# Rattus norvegicus Carbohydrate-responsive element-binding protein (Mlxipl)

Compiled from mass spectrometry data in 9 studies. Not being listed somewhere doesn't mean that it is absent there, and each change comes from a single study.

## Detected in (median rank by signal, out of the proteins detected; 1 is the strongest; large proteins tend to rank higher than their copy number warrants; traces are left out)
INS-1 cells  #1100 of 5000 (1 study)
INS-1 832/13 cells  #1300 of 3200 (1 study)
INS-1E cells  #1900 of 6300 (2 studies, 1400 to 2400)
liver  #2400 of 4000 (4 studies, 1800 to 3000)

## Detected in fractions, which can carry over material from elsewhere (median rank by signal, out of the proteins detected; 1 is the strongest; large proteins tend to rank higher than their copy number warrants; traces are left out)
INS-1E cells, cytoplasm  #1400 of 6800 (1 study)

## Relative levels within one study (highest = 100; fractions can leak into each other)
fractions of INS-1E cells: cytoplasm 100, whole 39, nucleus 16, membranes 12

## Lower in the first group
liver of rats | ZSF1 obese HFpEF vs WKY control | 1.7× (n=5)

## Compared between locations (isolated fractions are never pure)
Rattus norvegicus INS-1E cells | cytoplasm vs total lysate | 1.8× higher (n=3)
Rattus norvegicus INS-1E cells | membrane fraction vs total lysate | 4× lower (n=3)
Rattus norvegicus INS-1E cells | nucleus vs total lysate | 2.5× lower (n=3)